Prl2c2 – Prolactin-2C2, Mus musculus [P04095]

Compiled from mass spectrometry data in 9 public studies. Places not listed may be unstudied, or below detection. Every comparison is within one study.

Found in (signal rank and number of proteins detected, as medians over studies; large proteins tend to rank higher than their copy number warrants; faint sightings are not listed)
NIH-3T3 cells  #2700 of 5500 (2 studies, 2400 to 3000)
C2C12 cells  #4100 of 7200 (1 study)

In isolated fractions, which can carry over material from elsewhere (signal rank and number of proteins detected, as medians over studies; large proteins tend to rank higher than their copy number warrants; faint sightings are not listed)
MC38 cells, culture medium  #41 of 1800 (1 study)
keratinocytes, culture medium  #29 of 330 (1 study)
placenta, extracellular vesicles  #120 of 1200 (1 study)
brain endothelial cells, extracellular vesicles  #1100 of 4900 (1 study)

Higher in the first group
TRF2ts Trf2-/-;p53-/- mouse embryonic fibroblasts; LB100 vs control shRNA without drug, both after 3 h telomere uncapping at 37 °C: 3.7x (n=3)
Slc33a1 knockout KPK mouse lung cancer cells; Slc33a1 knockout with empty vector vs Slc33a1 cDNA add-back: 1.7x (n=3)

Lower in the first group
mouse C2C12 myoblast cells; Psme3 siRNA vs control luciferase siRNA: 2.2x (n=2)
TRF2ts Trf2-/-;p53-/- mouse embryonic fibroblasts; 3 h at 37 °C (telomere uncapping) vs 32 °C, control shRNA: 1.6x (n=3)